Title: Lipid composition of Arabidopsis thaliana Col-0 seedling roots grown on nitrogen-replete medium

Wild-type Arabidopsis seedlings were grown hydroponically with roots in liquid medium containing ammonium and nitrate, and roots were cut free of the shoots at 11 days. Phospholipids, lysophospholipids and galactolipids were measured by direct-infusion tandem mass spectrometry. Species are named by head group and total acyl carbons:double bonds.

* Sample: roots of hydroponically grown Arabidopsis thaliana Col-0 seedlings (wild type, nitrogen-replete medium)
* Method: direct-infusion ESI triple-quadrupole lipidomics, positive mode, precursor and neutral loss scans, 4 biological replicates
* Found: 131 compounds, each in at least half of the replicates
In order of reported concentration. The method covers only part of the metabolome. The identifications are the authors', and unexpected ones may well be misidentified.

molecule	seen_in
PC 34:2	4/4
PC 36:4	4/4
PI 34:2	4/4
PE 34:2	4/4
PC 36:5	4/4
PC 34:3	4/4
PI 34:3	4/4
PE 36:4	4/4
PC 36:3	4/4
PE 36:5	4/4
PE 34:3	4/4
MGDG 36:6	4/4
PC 36:2	4/4
PC 34:1	4/4
PC 36:6	4/4
PE 36:3	4/4
PG 34:2	4/4
DGDG 36:6	4/4
PI 34:1	4/4
PG 34:3	4/4
MGDG 36:5	4/4
PA 34:2	4/4
PE 36:2	4/4
PE 36:6	4/4
PE 42:2	4/4
PE 34:1	4/4
PC 40:3	4/4
PI 36:4	4/4
MGDG 36:4	4/4
PI 36:3	4/4
PC 38:2	4/4
PA 36:4	4/4
PC 40:4	4/4
PI 36:2	4/4
PA 34:3	4/4
PS 42:2	4/4
PI 36:5	4/4
PS 42:3	4/4
PC 34:4	4/4
PA 36:5	4/4
PG 34:1	4/4
PC 36:1	4/4
LPG 16:0	4/4
PE 40:2	4/4
PS 34:2	4/4
DGDG 36:5	4/4
LPG 18:2	4/4
PE 42:3	4/4
PG 32:0	4/4
PC 40:2	4/4
PG 34:0	4/4
PS 40:2	4/4
PI 32:1	4/4
PC 38:3	4/4
PS 34:3	4/4
DGDG 36:4	4/4
PA 36:3	4/4
PS 40:3	4/4
PC 40:5	4/4
MGDG 34:1	3/4
PC 38:4	4/4
PI 36:6	4/4
LPG 18:3	4/4
LPG 16:1	3/4
PE 34:4	4/4
PE 40:3	4/4
PG 36:4	4/4
PA 36:2	4/4
PE 32:1	4/4
PE 32:2	4/4
LPC 18:2	4/4
DGDG 36:1	3/4
PA 34:1	4/4
PS 36:3	4/4
PS 36:4	4/4
PG 36:2	4/4
PS 36:2	4/4
PA 36:6	4/4
LPE 18:2	4/4
MGDG 36:3	4/4
PE 38:3	4/4
PC 38:5	4/4
PC 32:0	4/4
PG 36:5	4/4
PS 36:5	4/4
PI 34:4	4/4
PI 36:1	4/4
LPC 16:0	4/4
PS 38:2	4/4
PG 36:3	4/4
PI 32:3	4/4
PE 38:4	4/4
PS 42:4	4/4
PS 38:3	4/4
DGDG 36:3	4/4
MGDG 36:2	4/4
LPE 16:0	4/4
LPC 18:3	4/4
PI 32:0	4/4
MGDG 38:3	3/4
PE 32:3	4/4
PS 34:1	4/4
PE 42:4	4/4
LPG 18:1	2/4
MGDG 36:1	2/4
LPC 18:1	4/4
PE 36:1	4/4
PG 36:6	4/4
DGDG 38:3	4/4
PE 38:6	3/4
PS 36:6	4/4
DGDG 36:2	3/4
PA 34:4	4/4
PC 38:6	4/4
LPC 18:0	4/4
PS 40:1	4/4
DGDG 34:4	4/4
LPE 18:1	4/4
LPE 18:3	4/4
PS 44:2	4/4
PE 38:5	2/4
MGDG 38:4	3/4
PS 36:1	3/4
PS 38:4	4/4
PS 42:1	4/4
LPC 16:1	4/4
PA 32:0	4/4
PS 40:4	3/4
PS 44:3	2/4
PS 34:4	4/4
PS 38:5	4/4

Extraplastidic phospholipids such as PC 34:2, PC 36:4, PI 34:2 and PE 34:2 make up the top of the list, as expected for a non-photosynthetic organ. Some galactolipid, such as MGDG 36:6, is still found; roots contain non-green plastids. Carryover of leaf material during dissection cannot be fully excluded, because leaf contamination was suspected in some root samples collected for parallel gene-expression work.